== Oryza sativa PBF1 Proteasome subunit beta type-1 [O64464] ==

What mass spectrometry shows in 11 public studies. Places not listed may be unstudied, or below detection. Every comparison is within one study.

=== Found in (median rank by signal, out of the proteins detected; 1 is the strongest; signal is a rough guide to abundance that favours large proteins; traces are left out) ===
- leaf (Oryza sativa with Magnaporthe oryzae) | #69 of 2300 (1 study)
- cultured cells | #130 of 1900 (1 study)
- shoot | #350 of 4300 (1 study)
- shoot (Oryza sativa with Rhizoctonia solani) | #350 of 4300 (1 study)
- seed | #420 of 6000 (1 study)
- leaf | #520 of 6200 (7 studies, 81 to 3000)
- seedling | #660 of 4200 (1 study)
- anther | #430 of 1700 (1 study)

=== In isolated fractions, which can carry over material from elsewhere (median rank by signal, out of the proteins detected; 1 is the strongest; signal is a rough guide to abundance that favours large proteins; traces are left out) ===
- shoot, extracellular vesicles (Oryza sativa with Rhizoctonia solani) | #640 of 3300 (1 study)
- shoot, extracellular vesicles | #860 of 3900 (1 study)

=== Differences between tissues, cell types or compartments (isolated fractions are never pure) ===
- seed vs leaf [Oryza sativa]: 1.7× lower (n=3)